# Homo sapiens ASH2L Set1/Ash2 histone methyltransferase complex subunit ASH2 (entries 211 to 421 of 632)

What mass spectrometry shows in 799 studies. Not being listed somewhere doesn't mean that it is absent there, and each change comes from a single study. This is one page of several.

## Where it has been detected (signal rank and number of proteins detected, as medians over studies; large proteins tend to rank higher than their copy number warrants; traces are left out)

* LS1034 cells | rank 2500 of 7900 (1 study)
* mesangial cells | rank 2400 of 6800 (1 study)
* VM-Cub-1 cells | rank 1400 of 2400 (1 study)
* glioma stem cells | rank 2400 of 7000 (3 studies, 2000 to 2500)
* bone marrow mesenchymal stem cells | rank 2400 of 7100 (1 study)
* thymus | rank 1600 of 3100 (1 study)
* U-87 MG cells | rank 2500 of 7900 (2 studies, 2500 to 2600)
* lentoid bodies | rank 2700 of 8700 (1 study)
* colon organoids | rank 2500 of 7500 (1 study)
* RPMI-8226 cells | rank 2300 of 6200 (2 studies, 2100 to 2400)
* iPSC-derived neurons | rank 2400 of 6800 (6 studies, 1300 to 4300)
* chronic lymphocytic leukemia cells | rank 1800 of 3800 (3 studies, 1200 to 1900)
* B-ALL cells | rank 1200 of 1800 (1 study)
* cancer cell lines | rank 2400 of 6900 (2 studies, 2300 to 2600)
* pluripotent stem cell-derived neurons | rank 1900 of 4100 (1 study)
* iPSC-derived macrophages | rank 2800 of 9100 (1 study)
* BT-474 cells | rank 2200 of 5800 (4 studies, 1200 to 3000)
* Patu-T cells | rank 1500 of 2800 (1 study)
* SaOS-2 cells | rank 2100 of 5400 (2 studies, 1500 to 2800)
* cortical plate | rank 1500 of 2600 (1 study)
* KMS-34 cells | rank 2000 of 4700 (1 study)
* Mono-Mac-6 cells | rank 2300 of 6000 (1 study)
* pancreatic tumor | rank 2700 of 8200 (2 studies, 2200 to 3200)
* THP-1 cells | rank 2200 of 5500 (14 studies, middle half 1900 to 2400)
* MNT-1 cells | rank 2200 of 5800 (2 studies, 1300 to 3100)
* LX-2 cells | rank 2500 of 7300 (2 studies, 1500 to 3500)
* HCT116 cells | rank 2300 of 5900 (26 studies, middle half 1700 to 2700)
* iPSC-derived dopaminergic neurons | rank 2800 of 8800 (1 study)
* MRC-5 cells | rank 2000 of 4700 (2 studies, 1700 to 2300)
* SW1990 cells | rank 2500 of 7000 (1 study)
* SCC13 cells | rank 2000 of 4400 (1 study)
* HEK293 cells | rank 2500 of 6900 (35 studies, middle half 1900 to 2900)
* patient-derived tumoroids | rank 2400 of 6600 (1 study)
* OCI-AML5 cells | rank 2300 of 5900 (1 study)
* DAOY cells | rank 2300 of 5900 (2 studies, 1700 to 2900)
* 2102Ep cells | rank 1700 of 3200 (1 study)
* T47D cells | rank 2300 of 5700 (4 studies, 1300 to 2700)
* MEG-01 cells | rank 2600 of 7300 (2 studies, 2300 to 2900)
* SD-1 cells | rank 2300 of 5700 (1 study)
* HL-60 cells | rank 2300 of 5500 (4 studies, 1600 to 3300)
* cerebral organoids | rank 2400 of 6100 (7 studies, 1600 to 4700)
* KM12C cells | rank 2500 of 6800 (1 study)
* T2 cells | rank 2100 of 4700 (1 study)
* foreskin fibroblasts | rank 2600 of 7200 (1 study)
* OCI-AML3 cells | rank 2000 of 4300 (3 studies, 1300 to 2500)
* choroid plexus organoids | rank 2400 of 6300 (1 study)
* Flp-In T-REx 293 cells | rank 2800 of 8300 (1 study)
* MM.1S cells | rank 2400 of 5900 (7 studies, 1600 to 2800)
* COR-L24 cells | rank 2900 of 8500 (1 study)
* HEK293T cells | rank 2300 of 5700 (36 studies, middle half 2000 to 2900)
* EA.hy926 cells | rank 2800 of 7900 (2 studies, 2300 to 3200)
* THP-1 cells (Homo sapiens with Semliki Forest virus) | rank 2200 of 4900 (1 study)
* oral squamous cell carcinoma | rank 2100 of 4600 (1 study)
* RD cells | rank 2700 of 7700 (2 studies, 1800 to 3700)
* H441 cells | rank 2700 of 7600 (3 studies, 1600 to 3500)
* Hs 578T cells | rank 2300 of 5600 (2 studies, 1300 to 3400)
* colon cancer cells | rank 2400 of 6100 (1 study)
* THP-1 macrophages | rank 2300 of 5500 (4 studies, 1600 to 3200)
* AsPC-1 cells | rank 2300 of 5300 (2 studies, 1900 to 2700)
* MelJuSo cells | rank 2200 of 5000 (2 studies, 2100 to 2400)
* NB1 cells | rank 2900 of 8300 (2 studies, 2600 to 3200)
* pericytes | rank 2500 of 6500 (1 study)
* 22Rv1 cells | rank 2300 of 5200 (7 studies, 1200 to 3200)
* Caco-2 cells (Homo sapiens with Severe acute respiratory syndrome coronavirus 2) | rank 2300 of 5100 (4 studies, 1900 to 2700)
* exocrine pancreas | rank 2400 of 5800 (2 studies, 1700 to 3100)
* Ewing sarcoma cells | rank 2700 of 7300 (1 study)
* RH36 cells | rank 2100 of 4300 (1 study)
* CHME3 cells | rank 2000 of 3800 (1 study)
* A549-ACE2 cells (Homo sapiens with Severe acute respiratory syndrome coronavirus 2) | rank 2400 of 5700 (3 studies, 2100 to 3600)
* A375 cells | rank 2500 of 6000 (12 studies, middle half 2000 to 2800)
* Flp-In 293 cells | rank 2800 of 7700 (1 study)
* Panc 10.05 cells | rank 2400 of 5500 (1 study)
* HK-2 cells | rank 2200 of 4600 (2 studies, 1700 to 2700)
* 1321N1 cells | rank 3400 of 11000 (1 study)
* SK-MEL-2 cells | rank 2600 of 6600 (1 study)
* iPSC-derived myoblasts | rank 2400 of 5700 (1 study)
* induced neurons | rank 2800 of 7600 (3 studies, 1600 to 3100)
* prostate cancer organoids | rank 2700 of 7100 (1 study)
* kidney tubular epithelial cells | rank 3100 of 9200 (1 study)
* breast tumor | rank 2200 of 4700 (2 studies, 2100 to 2400)
* cortical organoids | rank 2300 of 4900 (4 studies, 2100 to 3100)
* A549-ACE2 cells | rank 2500 of 5700 (3 studies, 2000 to 3600)
* SKOV3-IP1 cells | rank 2600 of 6300 (1 study)
* HPAC cells | rank 2600 of 6100 (1 study)
* PC-3 cells | rank 2700 of 6600 (8 studies, middle half 2600 to 3100)
* lung tumor | rank 2700 of 6600 (3 studies, 2400 to 4000)
* MDA-MB-231-LM2 cells | rank 2500 of 5600 (1 study)
* AML blasts | rank 2500 of 5800 (2 studies, 1800 to 3300)
* Caco-2 cells | rank 2400 of 5200 (5 studies, 1900 to 3800)
* low-grade serous ovarian carcinoma cell lines | rank 2400 of 5500 (1 study)
* RKO cells | rank 2800 of 7000 (5 studies, 2400 to 2900)
* PSN1 cells | rank 3100 of 8900 (1 study)
* MD55A3 cells | rank 2900 of 7700 (1 study)
* WM239A cells | rank 2800 of 7200 (1 study)
* iPSC-derived podocytes | rank 1900 of 3400 (1 study)
* GSC456 glioblastoma stem cells | rank 2800 of 7000 (1 study)
* breast | rank 2600 of 5900 (1 study)
* blood neutrophils | rank 2200 of 4500 (3 studies, 1700 to 2600)
* SUM159PT cells | rank 2500 of 5600 (5 studies, 1900 to 3500)
* HEK293 Flp-In cells | rank 3100 of 8400 (1 study)
* A2780 cells | rank 2600 of 6100 (4 studies, 1400 to 3300)
* LPS141 cells | rank 2800 of 6600 (1 study)
* cancer-associated fibroblasts | rank 2800 of 6700 (2 studies, 2600 to 3000)
* hematopoietic stem cells | rank 2000 of 3500 (1 study)
* trophoblast stem cells | rank 2400 of 5200 (2 studies, 1900 to 3000)
* hTERT RPE-1 cells | rank 3000 of 7800 (2 studies, 2000 to 4000)
* HFFF2 cells (Homo sapiens with Human betaherpesvirus 5) | rank 2800 of 6800 (1 study)
* colorectal tumor | rank 3400 of 10000 (1 study)
* BeWo b30 cells | rank 2200 of 4000 (1 study)
* intestinal organoid monolayers (Homo sapiens with microbial community) | rank 2700 of 6300 (1 study)
* A549 cells | rank 2800 of 6500 (20 studies, middle half 2400 to 3100)
* AC16 cells (Homo sapiens with Severe acute respiratory syndrome coronavirus 2) | rank 2300 of 4400 (1 study)
* A549 cells (Homo sapiens with Human adenovirus C serotype 5) | rank 2600 of 5600 (1 study)
* KM12 cells | rank 2600 of 5500 (2 studies, 1600 to 3500)
* HEK293T cells (Homo sapiens with Severe acute respiratory syndrome coronavirus 2) | rank 2500 of 5200 (1 study)
* transplanted colon organoids | rank 2800 of 6700 (1 study)
* SU.86.86 cells | rank 3100 of 7900 (1 study)
* epidermal keratinocytes | rank 2000 of 3400 (2 studies, 1800 to 2200)
* T cells | rank 2300 of 4400 (5 studies, 1700 to 2600)
* HepG2 cells | rank 2800 of 6700 (17 studies, middle half 2200 to 3300)
* cardiac organoids | rank 2500 of 5200 (2 studies, 2400 to 2600)
* CD4+ CAR-T cells | rank 2500 of 5100 (1 study)
* pluripotent stem cells | rank 2600 of 5600 (1 study)
* RPE1 cells | rank 2500 of 5100 (2 studies, 2200 to 2800)
* diffuse intrinsic pontine glioma cells | rank 1800 of 2600 (1 study)
* MDA-MB-231 cells | rank 2600 of 5700 (19 studies, middle half 1800 to 3200)
* SK-N-SH cells | rank 2000 of 3300 (1 study)
* PANC-1 cells | rank 3000 of 7200 (4 studies, 2500 to 4400)
* KYSE-270 cells | rank 3200 of 8300 (1 study)
* skull bone marrow | rank 2300 of 4300 (1 study)
* T24 cells | rank 3100 of 7700 (2 studies, 2300 to 3900)
* cultured cancer cells | rank 3200 of 8300 (1 study)
* brain microvascular endothelial cells | rank 2800 of 6300 (2 studies, 2500 to 3100)
* MCF7-TR cells | rank 2000 of 3100 (1 study)
* iPSC-derived endothelial cells | rank 2900 of 6700 (1 study)
* SK-N-SH cells (Homo sapiens with West Nile virus) | rank 2000 of 3200 (1 study)
* melanoma | rank 3100 of 7300 (3 studies, 2900 to 3100)
* pericytes (Homo sapiens with Human immunodeficiency virus 1 with Severe acute respiratory syndrome coronavirus 2) | rank 2900 of 6500 (1 study)
* HSMM-C3 cells | rank 2300 of 4100 (1 study)
* pericytes (Homo sapiens with Severe acute respiratory syndrome coronavirus 2) | rank 2900 of 6500 (1 study)
* retinal pigment epithelium | rank 3000 of 7100 (1 study)
* tonsil | rank 2500 of 5000 (1 study)
* IGROV1 cells | rank 2600 of 5200 (1 study)
* glioblastoma primary cells | rank 2000 of 3200 (1 study)
* induced hepatocytes | rank 2800 of 5900 (1 study)
* ES-2 cells | rank 2500 of 4800 (1 study)
* SK-N-SH cells (Homo sapiens with Severe acute respiratory syndrome coronavirus 2) | rank 2500 of 4600 (1 study)
* MIA PaCa-2 cells | rank 2800 of 6100 (7 studies, 1400 to 3400)
* low-grade serous ovarian cancer cells | rank 2100 of 3400 (1 study)
* iPSC-derived microglia | rank 3000 of 6700 (2 studies, 2000 to 3900)
* valve interstitial cells | rank 3200 of 7600 (1 study)
* JHOC-5 cells | rank 3000 of 6900 (2 studies, 2700 to 3300)
* H9 embryonic stem cells | rank 2500 of 4600 (1 study)
* DU145 cells | rank 2900 of 6200 (2 studies, 2800 to 2900)
* patient-derived glioblastoma cells | rank 2300 of 4100 (1 study)
* DKFZ-BT66 cells | rank 2800 of 5700 (1 study)
* metastatic pancreatic ductal adenocarcinoma tumor | rank 3100 of 7000 (1 study)
* LNCaP cells | rank 2900 of 6300 (5 studies, 1400 to 3800)
* NIH:OVCAR-3 cells | rank 2600 of 4900 (1 study)
* T-REx-293 cells | rank 3100 of 7100 (2 studies, 2900 to 3300)
* A549 cells (Homo sapiens with Simian adenovirus Y25 with Severe acute respiratory syndrome coronavirus 2) | rank 3000 of 6400 (1 study)
* P12-ICHIKAWA cells | rank 2200 of 3300 (1 study)
* TT cells | rank 3400 of 8100 (1 study)
* U251 cells | rank 3000 of 6600 (2 studies, 2800 to 3300)
* HUVEC | rank 3200 of 7500 (4 studies, 3200 to 3500)
* kidney organoids | rank 2300 of 3800 (2 studies, 1700 to 2900)
* pancreatic islets | rank 2900 of 5800 (2 studies, 2100 to 3600)
* nasal mucosa | rank 2400 of 4000 (1 study)
* ALL-SIL cells | rank 2200 of 3300 (1 study)
* ovarian tumor | rank 3200 of 7300 (3 studies, 3000 to 3500)
* low-density neutrophils | rank 2100 of 3100 (1 study)
* SK-N-SH cells (Homo sapiens with Japanese encephalitis virus) | rank 2100 of 3200 (1 study)
* HepAD38 cells | rank 2500 of 4400 (1 study)
* SW48 cells | rank 2200 of 3400 (1 study)
* AC16 cells | rank 3100 of 6500 (2 studies, 2900 to 3300)
* KURAMOCHI cells | rank 2700 of 5100 (1 study)
* LOUCY cells | rank 2300 of 3600 (1 study)
* brain endothelial cells | rank 3500 of 8500 (1 study)
* CD3+ T cells | rank 2100 of 3100 (1 study)
* SW1463 cells | rank 3600 of 8600 (1 study)
* urothelial tumoroids | rank 2400 of 3800 (1 study)
* pancreatic stellate cells | rank 2500 of 4200 (1 study)
* aortic endothelial cells | rank 3600 of 8600 (1 study)
* NBL-S cells | rank 2400 of 3900 (1 study)
* KARPAS-45 cells | rank 2200 of 3400 (1 study)
* OMM2.3 cells | rank 2200 of 3300 (1 study)
* SK-N-BE(2)-C cells | rank 2700 of 4700 (1 study)
* regulatory T cells | rank 2200 of 3100 (1 study)
* HMy2.C1R cells | rank 3400 of 7700 (1 study)
* HSC-6 cells | rank 2200 of 3200 (1 study)
* colorectal cancer organoids | rank 3100 of 6300 (2 studies, 2600 to 3600)
* colon | rank 2700 of 4800 (3 studies, 2500 to 3300)
* HT-29 cells | rank 3600 of 8300 (4 studies, 2700 to 4200)
* monocytes | rank 2500 of 3900 (1 study)
* enteroids | rank 3100 of 6300 (1 study)
* UM-UC-3 cells | rank 2500 of 4100 (2 studies, 1900 to 3200)
* A1847 cells | rank 2600 of 4400 (1 study)
* QBI-293 cells | rank 3300 of 7000 (1 study)
* skin | rank 2700 of 4800 (1 study)
* OVSAHO cells | rank 2800 of 5000 (1 study)
* DLD-1 cells | rank 2900 of 5200 (6 studies, 1100 to 3400)
* HD-MB03 cells | rank 2600 of 4300 (2 studies, 2500 to 2800)
* dental pulp stem cells | rank 2700 of 4400 (1 study)
* iPSC-derived midbrain dopaminergic neurons | rank 3300 of 6800 (2 studies, 3200 to 3500)
* HFF-1 cells (Homo sapiens with Human betaherpesvirus 5) | rank 2900 of 5100 (1 study)
* skin fibroblasts | rank 2600 of 4100 (3 studies, 2400 to 4100)
* kidney endothelial cells | rank 3800 of 8500 (1 study)
* 451Lu cells | rank 2600 of 4000 (1 study)
* MCF10A cells | rank 3500 of 7200 (5 studies, 1700 to 4300)
* liver endothelial cells | rank 3800 of 8400 (1 study)
* SK-BR-3 cells | rank 3100 of 5700 (2 studies, 2700 to 3500)